mip-1 (HTH OST-type domain-containing protein), Caenorhabditis elegans

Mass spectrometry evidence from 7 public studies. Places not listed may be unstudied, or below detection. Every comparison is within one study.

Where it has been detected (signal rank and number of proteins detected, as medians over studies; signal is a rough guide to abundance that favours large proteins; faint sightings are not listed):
- gonad | #1600 of 2700 (1 study)
- whole animal | #3000 of 5500 (2 studies, 2600 to 3500)

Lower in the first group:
- day 6 vs day 0, wild type [insoluble protein aggregates from Caenorhabditis elegans]: quantified only in wt D0 (n=3)
- metformin (100 mM) vs untreated, in wild-type worms [whole wild-type Caenorhabditis elegans worms grown on E. coli]: 1.6x (n=3)

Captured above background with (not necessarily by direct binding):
- TurboID::PRG-1 pull-down vs TurboID::PIE-1 3'UTR control [TurboID proximity-labelling pull-downs from adult Caenorhabditis elegans]: 7x (n=3)
- TurboID::NPP-14 pull-down vs TurboID::PIE-1 3'UTR control [TurboID proximity-labelling pull-downs from adult Caenorhabditis elegans]: 3.6x (n=3)
- UV-crosslinked vs non-crosslinked oligo(dT) capture, wild type [oligo(dT) pull-downs from young adult wild-type Caenorhabditis elegans worms]: quantified only in WT crosslinked (n=2)
- UV-crosslinked vs non-crosslinked oligo(dT) capture, vhl-1(ok161) mutant [oligo(dT) pull-downs from young adult vhl-1(ok161) mutant Caenorhabditis elegans worms]: quantified only in vhl-1 crosslinked (n=2)

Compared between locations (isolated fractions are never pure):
- gonad vs intestine, tissue pooled from five worms [Caenorhabditis elegans]: quantified only in gonad, 5 worms (n=4)